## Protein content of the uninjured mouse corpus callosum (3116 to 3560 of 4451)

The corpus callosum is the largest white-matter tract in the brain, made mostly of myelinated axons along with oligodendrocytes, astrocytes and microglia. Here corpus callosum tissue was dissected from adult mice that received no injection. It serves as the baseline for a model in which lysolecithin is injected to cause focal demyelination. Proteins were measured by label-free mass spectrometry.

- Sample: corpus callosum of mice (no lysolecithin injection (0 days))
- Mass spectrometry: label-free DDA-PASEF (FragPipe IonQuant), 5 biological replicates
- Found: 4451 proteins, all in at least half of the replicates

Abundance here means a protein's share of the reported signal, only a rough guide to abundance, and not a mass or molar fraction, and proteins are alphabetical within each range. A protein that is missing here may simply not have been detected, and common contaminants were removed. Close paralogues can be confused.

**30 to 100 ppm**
Abl2 (Tyrosine-protein kinase ABL2); Adgrb1 (Adhesion G protein-coupled receptor B1); Als2 (Alsin); Amigo1 (Amphoterin-induced protein 1); Arl6 (ADP-ribosylation factor-like protein 6); As3mt (Arsenite methyltransferase); Asphd1 (Aspartate beta-hydroxylase domain-containing protein 1); Asphd2 (Aspartate beta-hydroxylase domain-containing protein 2); Avl9 (Late secretory pathway protein AVL9 homolog); Bsdc1 (BSD domain-containing protein 1); Cdc16 (Cell division cycle protein 16 homolog); Cdk16 (Cyclin-dependent kinase 16); Cdk17 (Cyclin-dependent kinase 17); Cds1 (Phosphatidate cytidylyltransferase 1); Cers1 (Ceramide synthase 1); Cert1 (Ceramide transfer protein); Chmp2b (Charged multivesicular body protein 2b); Clns1a (Methylosome subunit pICln); Cmc1 (COX assembly mitochondrial protein homolog); Commd3 (COMM domain-containing protein 3); Cox4i2 (Cytochrome c oxidase subunit 4 isoform 2, mitochondrial); Cpped1 (Serine/threonine-protein phosphatase CPPED1); Csnk1g3 (Casein kinase I isoform gamma-3).
Ctsz (Cathepsin Z); Cyld (Ubiquitin carboxyl-terminal hydrolase CYLD); Cyp51a1 (Lanosterol 14-alpha demethylase); Cyth1 (Cytohesin-1); Desi1 (Desumoylating isopeptidase 1); Dgkg (Diacylglycerol kinase gamma); Dguok (Deoxyguanosine kinase, mitochondrial); Diaph1 (Protein diaphanous homolog 1); Fam120c (Constitutive coactivator of PPAR-gamma-like protein 2); Fam234b (Protein FAM234B); Fdxr (NADPH:adrenodoxin oxidoreductase, mitochondrial); Fyco1 (FYVE and coiled-coil domain-containing protein 1); Hs1bp3 (HCLS1-binding protein 3); Impdh2 (Inosine-5'-monophosphate dehydrogenase 2); Kdelr1 (ER lumen protein-retaining receptor 1); Kyat1 (Kynurenine--oxoglutarate transaminase 1); Lamtor1 (Ragulator complex protein LAMTOR1); Lmnb2 (Lamin-B2); Lrrc40 (Leucine-rich repeat-containing protein 40); Mlycd (Malonyl-CoA decarboxylase, mitochondrial); Mtres1 (Mitochondrial transcription rescue factor 1); Mvk (Mevalonate kinase); Nagk (N-acetyl-D-glucosamine kinase).
Numb (Protein numb homolog); Omp (Olfactory marker protein); Pbdc1 (Protein PBDC1); Pgap1 (GPI inositol-deacylase); Pgs1 (CDP-diacylglycerol--glycerol-3-phosphate 3-phosphatidyltransferase, mitochondrial); Phospho1 (Phosphoethanolamine/phosphocholine phosphatase); Plbd2 (Putative phospholipase B-like 2); Plxdc2 (Plexin domain-containing protein 2); Psmg2 (Proteasome assembly chaperone 2); Ptbp1 (Polypyrimidine tract-binding protein 1); Rab11fip5 (Rab11 family-interacting protein 5); Ralgapb (Ral GTPase-activating protein subunit beta); Reps1 (RalBP1-associated Eps domain-containing protein 1); Rnf141 (RING finger protein 141); Saraf (Store-operated calcium entry-associated regulatory factor); Scyl1 (N-terminal kinase-like protein); Selenoi (Ethanolaminephosphotransferase 1); Selenoo (Protein adenylyltransferase SelO, mitochondrial); Slc12a6 (Solute carrier family 12 member 6); Slc24a4 (Sodium/potassium/calcium exchanger 4); Slc39a12 (Zinc transporter ZIP12); Slc7a3 (Cationic amino acid transporter 3); Srp9 (Signal recognition particle 9 kDa protein).
Stmn2 (Stathmin-2); Tgm2 (Protein-glutamine gamma-glutamyltransferase 2); Tmem205 (Transmembrane protein 205); Tns3 (Tensin-3); Tpmt (Thiopurine S-methyltransferase); U2af1 (Splicing factor U2AF 35 kDa subunit); Uap1 (UDP-N-acetylhexosamine pyrophosphorylase); Ubqln4 (Ubiquilin-4); Vps26c (Vacuolar protein sorting-associated protein 26C); Wdr91 (WD repeat-containing protein 91).

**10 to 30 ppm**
Abcb1a (ATP-dependent translocase ABCB1); Abhd14b (Putative protein-lysine deacylase ABHD14B); Adck1 (AarF domain-containing protein kinase 1); Adhfe1 (Hydroxyacid-oxoacid transhydrogenase, mitochondrial); Adora1 (Adenosine receptor A1); Aftph (Aftiphilin); Agfg2 (Arf-GAP domain and FG repeat-containing protein 2); Agpat5 (1-acyl-sn-glycerol-3-phosphate acyltransferase epsilon); Ahsg (Alpha-2-HS-glycoprotein); Aktip (AKT-interacting protein); Ampd3 (AMP deaminase 3); Ankle2 (Ankyrin repeat and LEM domain-containing protein 2); Ankrd28 (Serine/threonine-protein phosphatase 6 regulatory ankyrin repeat subunit A); Ano10 (Anoctamin-10); Anxa4 (Annexin A4); Ap3s2 (AP-3 complex subunit sigma-2); Apba2 (Amyloid-beta A4 precursor protein-binding family A member 2); Apoa1 (Apolipoprotein A-I); Arih2 (E3 ubiquitin-protein ligase ARIH2); Asph (Aspartyl/asparaginyl beta-hydroxylase); Ate1 (Arginyl-tRNA--protein transferase 1).
Atg16l1 (Autophagy-related protein 16-1); Atp2c1 (Calcium-transporting ATPase type 2C member 1); B3glct (Beta-1,3-glucosyltransferase); Bcar1 (Breast cancer anti-estrogen resistance protein 1); Bcat2 (Branched-chain-amino-acid aminotransferase, mitochondrial); Bcl2l1 (Bcl-2-like protein 1); Becn1 (Beclin-1); Bloc1s2 (Biogenesis of lysosome-related organelles complex 1 subunit 2); Bmpr2 (Bone morphogenetic protein receptor type-2); Bnip3l (BCL2/adenovirus E1B 19 kDa protein-interacting protein 3-like); Brcc3 (Lys-63-specific deubiquitinase BRCC36); Brinp1 (BMP/retinoic acid-inducible neural-specific protein 1); C2cd4c (C2 calcium-dependent domain-containing protein 4C); Calcoco1 (Calcium-binding and coiled-coil domain-containing protein 1); Camk2n1 (Calcium/calmodulin-dependent protein kinase II inhibitor 1); Cast (Calpastatin); Cbarp (Voltage-dependent calcium channel beta subunit-associated regulatory protein); Cbx1 (Chromobox protein homolog 1); Cbx5 (Chromobox protein homolog 5); Cc2d1a (Coiled-coil and C2 domain-containing protein 1A); Ccdc124 (Coiled-coil domain-containing protein 124).
Ccdc93 (Coiled-coil domain-containing protein 93); Ccs (Copper chaperone for superoxide dismutase); Cdc37l1 (Hsp90 co-chaperone Cdc37-like 1); Cdc42bpa (Serine/threonine-protein kinase MRCK alpha); Cfdp1 (Craniofacial development protein 1); Chd4 (Chromodomain-helicase-DNA-binding protein 4); Chmp2a (Charged multivesicular body protein 2a); Cit (Citron Rho-interacting kinase); Clcn6 (H(+)/Cl(-) exchange transporter 6); Cldn10 (Claudin-10); Cln8 (Protein CLN8); Clpb (Mitochondrial disaggregase); Cnksr2 (Connector enhancer of kinase suppressor of ras 2); Cnnm3 (Metal transporter CNNM3); Commd5 (COMM domain-containing protein 5); Commd6 (COMM domain-containing protein 6); Cops9 (COP9 signalosome complex subunit 9); Coq5 (2-methoxy-6-polyprenyl-1,4-benzoquinol methylase, mitochondrial); Cox20 (Cytochrome c oxidase assembly protein COX20, mitochondrial); Cpd (Carboxypeptidase D); Cpne2 (Copine-2).
Cpne3 (Copine-3); Creld2 (Protein disulfide isomerase Creld2); Cryzl2 (Quinone oxidoreductase-like protein 2); Csdc2 (Cold shock domain-containing protein C2); Ctif (CBP80/20-dependent translation initiation factor); Ctps2 (CTP synthase 2); Cul4a (Cullin-4A); Cx3cl1 (Fractalkine); Cxadr (Coxsackievirus and adenovirus receptor homolog); Daam1 (Disheveled-associated activator of morphogenesis 1); Dagla (Diacylglycerol lipase-alpha); Dap3 (Small ribosomal subunit protein mS29); Dcakd (Dephospho-CoA kinase domain-containing protein); Ddx42 (ATP-dependent RNA helicase DDX42); Dnaja4 (DnaJ homolog subfamily A member 4); Dnajc3 (DnaJ homolog subfamily C member 3); Dnajc8 (DnaJ homolog subfamily C member 8); Dock3 (Dedicator of cytokinesis protein 3); Dock4 (Dedicator of cytokinesis protein 4); Dpp8 (Dipeptidyl peptidase 8); Dpy19l1 (Protein C-mannosyl-transferase DPY19L1).
Dtd2 (D-aminoacyl-tRNA deacylase 2); Dtymk (Thymidylate kinase); Edc4 (Enhancer of mRNA-decapping protein 4); Eftud2 (116 kDa U5 small nuclear ribonucleoprotein component); Egfr (Epidermal growth factor receptor); Ehbp1 (EH domain-binding protein 1); Elavl1 (ELAV-like protein 1); Elp3 (Elongator complex protein 3); Emb (Embigin); Eml4 (Echinoderm microtubule-associated protein-like 4); Enpp1 (Ectonucleotide pyrophosphatase/phosphodiesterase family member 1); Erc1 (ELKS/Rab6-interacting/CAST family member 1); Esyt1 (Extended synaptotagmin-1); Etnk1 (Ethanolamine kinase 1); Evl (Ena/VASP-like protein); Fam114a2 (Protein FAM114A2); Fam120b (Constitutive coactivator of peroxisome proliferator-activated receptor gamma); Fam163b (Protein FAM163B); Fbxo3 (F-box only protein 3); Fcsk (L-fucose kinase); Fdx2 (Ferredoxin-2, mitochondrial).
Fkbp15 (FK506-binding protein 15); Fmnl1 (Formin-like protein 1); Fnbp1l (Formin-binding protein 1-like); Fuom (Fucose mutarotase); Gabra3 (Gamma-aminobutyric acid receptor subunit alpha-3); Galc (Galactocerebrosidase); Gale (UDP-glucose 4-epimerase); Galk2 (N-acetylgalactosamine kinase); Gan (Gigaxonin); Gatb (Glutamyl-tRNA(Gln) amidotransferase subunit B, mitochondrial); Glcci1 (Glucocorticoid-induced transcript 1 protein); Golga3 (Golgin subfamily A member 3); Golga5 (Golgin subfamily A member 5); GOLGA7B (Golgin subfamily A member 7B); Gpcpd1 (Glycerophosphocholine phosphodiesterase GPCPD1); Gprin3 (G protein-regulated inducer of neurite outgrowth 3); Grm1 (Metabotropic glutamate receptor 1); Grm7 (Metabotropic glutamate receptor 7); Gsdme (Gasdermin-E); Gucy1a1 (Guanylate cyclase soluble subunit alpha-1); Hcfc1 (Host cell factor 1).
Hddc2 (5'-deoxynucleotidase HDDC2); Heatr5b (HEAT repeat-containing protein 5B); Hectd3 (E3 ubiquitin-protein ligase HECTD3); Hexa (Beta-hexosaminidase subunit alpha); Hhatl (Protein-cysteine N-palmitoyltransferase HHAT-like protein); Hikeshi (Protein Hikeshi); Hmox1 (Heme oxygenase 1); Hsd17b7 (3-keto-steroid reductase/17-beta-hydroxysteroid dehydrogenase 7); Htra2 (Serine protease HTRA2, mitochondrial); Iah1 (Isoamyl acetate-hydrolyzing esterase 1 homolog); Igbp1 (Immunoglobulin-binding protein 1); Ikbkb (Inhibitor of nuclear factor kappa-B kinase subunit beta); Ip6k1 (Inositol hexakisphosphate kinase 1); Iqgap2 (Ras GTPase-activating-like protein IQGAP2); Irf2bpl (Probable E3 ubiquitin-protein ligase IRF2BPL); Isoc1 (Isochorismatase domain-containing protein 1); Itga6 (Integrin alpha-6); Itgam (Integrin alpha-M); Itgb2 (Integrin beta-2); Itpk1 (Inositol-tetrakisphosphate 1-kinase); Jup (Junction plakoglobin).
Kcna4 (Potassium voltage-gated channel subfamily A member 4); Kcnb1 (Potassium voltage-gated channel subfamily B member 1); Kcnc3 (Voltage-gated potassium channel KCNC3); Kctd16 (BTB/POZ domain-containing protein KCTD16); Kctd4 (BTB/POZ domain-containing protein KCTD4); Kif13a (Kinesin-like protein KIF13A); Kif1b (Kinesin-like protein KIF1B); Kyat3 (Kynurenine--oxoglutarate transaminase 3); Lamp2 (Lysosome-associated membrane glycoprotein 2); Lamtor2 (Ragulator complex protein LAMTOR2); Lars2 (Probable leucine--tRNA ligase, mitochondrial); Lclat1 (Lysocardiolipin acyltransferase 1); Ldah (Lipid droplet-associated hydrolase); Letmd1 (LETM1 domain-containing protein 1); Lgi2 (Leucine-rich repeat LGI family member 2); Lims1 (LIM and senescent cell antigen-like-containing domain protein 1); Lman1 (Protein ERGIC-53); Lmcd1 (LIM and cysteine-rich domains protein 1); Lrfn4 (Leucine-rich repeat and fibronectin type-III domain-containing protein 4); Lrrc8c (Volume-regulated anion channel subunit LRRC8C); Lrrn1 (Leucine-rich repeat neuronal protein 1).
Lyplal1 (Lysophospholipase-like protein 1); Magoh (Protein mago nashi homolog); Magt1 (Dolichyl-diphosphooligosaccharide--protein glycosyltransferase subunit MAGT1); Map4k2 (Mitogen-activated protein kinase kinase kinase kinase 2); Map4k5 (Mitogen-activated protein kinase kinase kinase kinase 5); Map7 (Ensconsin); Mapk9 (Mitogen-activated protein kinase 9); Mast1 (Microtubule-associated serine/threonine-protein kinase 1); Mavs (Mitochondrial antiviral-signaling protein); Mbnl1 (Muscleblind-like protein 1); Mcee (Methylmalonyl-CoA epimerase, mitochondrial); Mcrip1 (Mapk-regulated corepressor-interacting protein 1); Metap1 (Methionine aminopeptidase 1); Mettl26 (Methyltransferase-like 26); Mfsd6 (Major facilitator superfamily domain-containing protein 6); Mgrn1 (E3 ubiquitin-protein ligase MGRN1); Mgst1 (Microsomal glutathione S-transferase 1); Mid1ip1 (Mid1-interacting protein 1); Mmab (Corrinoid adenosyltransferase MMAB); Mme (Neprilysin); Mocs3 (Adenylyltransferase and sulfurtransferase MOCS3).
Mogs (Mannosyl-oligosaccharide glucosidase); Mrps30 (Large ribosomal subunit protein mL65); Mta3 (Metastasis-associated protein MTA3); Mtm1 (Myotubularin); Mtmr7 (Phosphatidylinositol-3-phosphate phosphatase MTMR7); Mvd (Diphosphomevalonate decarboxylase); Mvp (Major vault protein); Mycbp (c-Myc-binding protein); Naa25 (N-alpha-acetyltransferase 25, NatB auxiliary subunit); Nacad (NAC-alpha domain-containing protein 1); Nanp (N-acylneuraminate-9-phosphatase); Nck1 (SH2/SH3 adapter protein Nck1); Nfia (Nuclear factor 1 A-type); Nova1 (RNA-binding protein Nova-1); Nptx2 (Neuronal pentraxin-2); Nqo1 (NAD(P)H dehydrogenase [quinone] 1); Nr3c1 (Glucocorticoid receptor); Nsmf (NMDA receptor synaptonuclear signaling and neuronal migration factor); Nub1 (NEDD8 ultimate buster 1); Nudt16 (U8 snoRNA-decapping enzyme); Nup54 (Nuclear pore complex protein Nup54).
Nup93 (Nuclear pore complex protein Nup93); Osbp2 (Oxysterol-binding protein 2); Otud6b (Deubiquitinase OTUD6B); Pcbp3 (Poly(rC)-binding protein 3); Pcsk2 (Neuroendocrine convertase 2); Pds5b (Sister chromatid cohesion protein PDS5 homolog B); Phf5a (PHD finger-like domain-containing protein 5A); Pitpnm3 (Membrane-associated phosphatidylinositol transfer protein 3); Plxnc1 (Plexin-C1); Pnpla8 (Calcium-independent phospholipase A2-gamma); Pnpt1 (Polyribonucleotide nucleotidyltransferase 1, mitochondrial); Poldip2 (Polymerase delta-interacting protein 2); Pon2 (Serum paraoxonase/arylesterase 2); Ppfibp2 (Liprin-beta-2); Ppip5k1 (Inositol hexakisphosphate and diphosphoinositol-pentakisphosphate kinase 1); Ppp1r12b (Protein phosphatase 1 regulatory subunit 12B); Ppp1r12c (Protein phosphatase 1 regulatory subunit 12C); Ppp1r16a (Protein phosphatase 1 regulatory subunit 16A); Ppp1r3f (Protein phosphatase 1 regulatory subunit 3F); Ppp6r1 (Serine/threonine-protein phosphatase 6 regulatory subunit 1); Prkaa1 (5'-AMP-activated protein kinase catalytic subunit alpha-1).
Prkag1 (5'-AMP-activated protein kinase subunit gamma-1); Prmt8 (Protein arginine N-methyltransferase 8); Psme3 (Proteasome activator complex subunit 3); Ptpmt1 (Phosphatidylglycerophosphatase and protein-tyrosine phosphatase 1); Ptpre (Receptor-type tyrosine-protein phosphatase epsilon); Ptprf (Receptor-type tyrosine-protein phosphatase F); Ptrhd1 (Putative peptidyl-tRNA hydrolase PTRHD1); Q9CYI0 (Protein Njmu-R1); Q9D7E4 (UPF0449 protein C19orf25 homolog); Qrsl1 (Glutamyl-tRNA(Gln) amidotransferase subunit A, mitochondrial); Rab27b (Ras-related protein Rab-27B); Rabgap1l (Rab GTPase-activating protein 1-like); Ralgapa1 (Ral GTPase-activating protein subunit alpha-1); Rasgrf1 (Ras-specific guanine nucleotide-releasing factor 1); Rbbp7 (Histone-binding protein RBBP7); Rcan2 (Calcipressin-2); Rgs10 (Regulator of G-protein signaling 10); Rhot2 (Mitochondrial Rho GTPase 2); Rilpl1 (RILP-like protein 1); Rmdn1 (Regulator of microtubule dynamics protein 1); Rnf126 (E3 ubiquitin-protein ligase RNF126).
Rnf25 (E3 ubiquitin-protein ligase RNF25); Rpl17 (Large ribosomal subunit protein uL22); Rpl3 (Large ribosomal subunit protein uL3); Rpl36a (Large ribosomal subunit protein eL42); Rprd1b (Regulation of nuclear pre-mRNA domain-containing protein 1B); Rps23 (Small ribosomal subunit protein uS12); Rsrc2 (Arginine/serine-rich coiled-coil protein 2); RtcA (RNA 3'-terminal phosphate cyclase); Rtn2 (Reticulon-2); Rtn4ip1 (NAD(P)H oxidoreductase RTN4IP1, mitochondrial); Rusf1 (RUS family member 1); Sarm1 (NAD(+) hydrolase SARM1); Scamp2 (Secretory carrier-associated membrane protein 2); Scg3 (Secretogranin-3); Sdk2 (Protein sidekick-2); Sec23ip (SEC23-interacting protein); Sec61g (Protein transport protein Sec61 subunit gamma); Seh1l (Nucleoporin SEH1); Selenom (Selenoprotein M); Sema4a (Semaphorin-4A); Serpina1a (Alpha-1-antitrypsin 1-1).
Serpine2 (Glia-derived nexin); Sestd1 (SEC14 domain and spectrin repeat-containing protein 1); Sf3a2 (Splicing factor 3A subunit 2); Sfr1 (Swi5-dependent recombination DNA repair protein 1 homolog); Skt (Sickle tail protein); Slc22a23 (Solute carrier family 22 member 23); Slc30a9 (Proton-coupled zinc antiporter SLC30A9, mitochondrial); Slc39a7 (Zinc transporter SLC39A7); Slc43a2 (Large neutral amino acids transporter small subunit 4); Slc7a6 (Y+L amino acid transporter 2); Slmap (Sarcolemmal membrane-associated protein); Smad4 (Mothers against decapentaplegic homolog 4); Smc1a (Structural maintenance of chromosomes protein 1A); Sncg (Gamma-synuclein); Snrnp200 (U5 small nuclear ribonucleoprotein 200 kDa helicase); Snx15 (Sorting nexin-15); Sorbs1 (Sorbin and SH3 domain-containing protein 1); Specc1 (Cytospin-B); Spock2 (Testican-2); Spryd4 (SPRY domain-containing protein 4); Spryd7 (SPRY domain-containing protein 7).
Srrm1 (Serine/arginine repetitive matrix protein 1); Srrt (Serrate RNA effector molecule homolog); Stam2 (Signal transducing adapter molecule 2); Stat1 (Signal transducer and activator of transcription 1); Stmn3 (Stathmin-3); Stx2 (Syntaxin-2); Stx8 (Syntaxin-8); Suox (Sulfite oxidase, mitochondrial); Sv2c (Synaptic vesicle glycoprotein 2C); Svop (Synaptic vesicle 2-related protein); Tango2 (Transport and Golgi organization 2 homolog); Tbc1d13 (TBC1 domain family member 13); Tbc1d9b (TBC1 domain family member 9B); Tbck (TBC domain-containing protein kinase-like protein); Tcp11l1 (T-complex protein 11-like protein 1); Tgfbrap1 (Transforming growth factor-beta receptor-associated protein 1); Thtpa (Thiamine-triphosphatase); Timm8b (Mitochondrial import inner membrane translocase subunit Tim8 B); Tjp1 (Tight junction protein 1); Tjp2 (Tight junction protein 2); Tle4 (Transducin-like enhancer protein 4).
Tm9sf4 (Transmembrane 9 superfamily member 4); Tmed5 (Transmembrane emp24 domain-containing protein 5); Tmem106b (Transmembrane protein 106B); Tmem163 (Transmembrane protein 163); Tmem222 (Transmembrane protein 222); Tmem50b (Transmembrane protein 50B); Tomm20 (Mitochondrial import receptor subunit TOM20 homolog); Tor1a (Torsin-1A); Tpbg (Trophoblast glycoprotein); Tpd52l1 (Tumor protein D53); Trappc13 (Trafficking protein particle complex subunit 13); Trappc9 (Trafficking protein particle complex subunit 9); Trim32 (E3 ubiquitin-protein ligase TRIM32); Trio (Triple functional domain protein); Ttc19 (Tetratricopeptide repeat protein 19, mitochondrial); Ttc38 (Tetratricopeptide repeat protein 38); Ttc5 (Tetratricopeptide repeat protein 5); Ttl (Tubulin--tyrosine ligase); Ttyh2 (Protein tweety homolog 2); Tubg1 (Tubulin gamma-1 chain); Tubgcp2 (Gamma-tubulin complex component 2).
Tubgcp3 (Gamma-tubulin complex component 3); Txnrd2 (Thioredoxin reductase 2, mitochondrial); Tyro3 (Tyrosine-protein kinase receptor TYRO3); Uap1l1 (UDP-N-acetylhexosamine pyrophosphorylase-like protein 1); Ube2g1 (Ubiquitin-conjugating enzyme E2 G1); Ube2q1 (Ubiquitin-conjugating enzyme E2 Q1); Ube2r2 (Ubiquitin-conjugating enzyme E2 R2); Ubr3 (E3 ubiquitin-protein ligase UBR3); Ubtd2 (Ubiquitin domain-containing protein 2); Ubxn2b (UBX domain-containing protein 2B); Umps (Uridine 5'-monophosphate synthase); Unc5b (Netrin receptor UNC5B); Uqcc1 (Ubiquinol-cytochrome c reductase complex assembly factor 1); Uqcc2 (Ubiquinol-cytochrome c reductase complex assembly factor 2); Usp4 (Ubiquitin carboxyl-terminal hydrolase 4); Usp47 (Ubiquitin carboxyl-terminal hydrolase 47); Vamp4 (Vesicle-associated membrane protein 4); Vamp7 (Vesicle-associated membrane protein 7); Vps11 (Vacuolar protein sorting-associated protein 11 homolog); Vps35l (VPS35 endosomal protein-sorting factor-like); Vps37a (Vacuolar protein sorting-associated protein 37A).
Vps39 (Vam6/Vps39-like protein); Vps4b (Vacuolar protein sorting-associated protein 4B); Wdr26 (WD repeat-containing protein 26); Wdr45b (WD repeat domain phosphoinositide-interacting protein 3); Zdhhc17 (Palmitoyltransferase ZDHHC17); Zer1 (Protein zer-1 homolog); Zfand2b (AN1-type zinc finger protein 2B); Zw10 (Centromere/kinetochore protein zw10 homolog); Zzef1 (Zinc finger ZZ-type and EF-hand domain-containing protein 1).